Title: Rattus norvegicus Ufc1 Ubiquitin-fold modifier-conjugating enzyme 1 [Q6BBI8]

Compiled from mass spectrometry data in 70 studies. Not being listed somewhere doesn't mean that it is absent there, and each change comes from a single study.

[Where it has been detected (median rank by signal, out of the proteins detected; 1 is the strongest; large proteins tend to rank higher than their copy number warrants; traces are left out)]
INS-1E cells	no. 1300 of 10000 (1 study)
NR8383 cells	no. 1200 of 6000 (1 study)
ovary	no. 780 of 2400 (1 study)
spleen	no. 840 of 2600 (1 study)
submandibular gland	no. 1200 of 4700 (1 study)
liver	no. 1000 of 3400 (11 studies, middle half 940 to 1200)
cultured neuronal cells	no. 1500 of 6300 (1 study)
INS-1 832/13 cells	no. 1100 of 3200 (1 study)
testis	no. 1100 of 3000 (4 studies, 800 to 1300)
cerebral cortex	no. 1300 of 3900 (1 study)
spermatocytes	no. 1300 of 4300 (1 study)
trigeminal ganglion	no. 1400 of 4800 (1 study)
heart	no. 1300 of 4100 (8 studies, middle half 1000 to 1500)
spermatids	no. 1300 of 4200 (1 study)
primary hepatocytes	no. 1000 of 2200 (1 study)
cerebellar white matter	no. 1500 of 4900 (1 study)
lung	no. 1600 of 5100 (3 studies, 830 to 5400)
kidney	no. 1400 of 4000 (6 studies, 1000 to 2100)
INS-1 cells	no. 1700 of 5000 (1 study)
skeletal muscle	no. 1200 of 2600 (2 studies, 770 to 1700)
primitive heart tube	no. 2100 of 7100 (1 study)
PC12 cells	no. 1500 of 3600 (3 studies, 1200 to 1600)
frontal cortex	no. 2000 of 5800 (2 studies, 1500 to 2600)
brain	no. 1500 of 3000 (8 studies, middle half 1400 to 2200)
spinal cord	no. 2100 of 5500 (4 studies, 810 to 2800)
heart primordium	no. 2400 of 7200 (1 study)
RCS cells	no. 1700 of 3400 (1 study)
cerebellum molecular layer	no. 2200 of 5100 (1 study)
left atrium	no. 2300 of 5600 (1 study)
astrocytes	no. 1900 of 3700 (1 study)
hippocampus	no. 2300 of 5600 (5 studies, 820 to 3100)
left ventricle	no. 2300 of 5400 (1 study)
right atrium	no. 2400 of 5700 (1 study)
cortical neurons	no. 1800 of 3300 (2 studies, 1000 to 2600)
kidney tubules	no. 2500 of 5900 (1 study)
nucleus accumbens	no. 2500 of 5900 (2 studies, 2400 to 2600)
cardiomyocytes	no. 2100 of 4000 (3 studies, 1600 to 3100)
neurointermediate lobe of pituitary	no. 2900 of 7400 (2 studies, 2400 to 3400)
right ventricle	no. 2500 of 5300 (1 study)
R28 cells	no. 2300 of 4200 (1 study)
thymus	no. 2300 of 3800 (1 study)
bone marrow mesenchymal stromal cells	no. 3300 of 7300 (1 study)
neocortex	no. 2200 of 3300 (1 study)
lateral septum	no. 2400 of 3800 (1 study)
heart left ventricle	no. 2500 of 3900 (1 study)
medial amygdala	no. 2700 of 4500 (1 study)
glomerulus	no. 3200 of 6200 (1 study)
medial prefrontal cortex	no. 2700 of 4500 (1 study)
Sertoli cells	no. 2800 of 4400 (1 study)

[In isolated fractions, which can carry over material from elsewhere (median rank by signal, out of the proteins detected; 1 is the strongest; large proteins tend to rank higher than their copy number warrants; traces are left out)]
INS-1E cells, cytoplasm	no. 960 of 6800 (1 study)

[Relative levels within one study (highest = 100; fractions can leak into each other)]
fractions of INS-1E cells: cytoplasm 100, whole 58, membranes 12, nucleus 4

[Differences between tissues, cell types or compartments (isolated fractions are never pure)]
Rattus norvegicus INS-1E cells | membrane fraction vs total lysate | 5.3× lower (n=3)
Rattus norvegicus INS-1E cells | nucleus vs total lysate | 16× lower (n=3)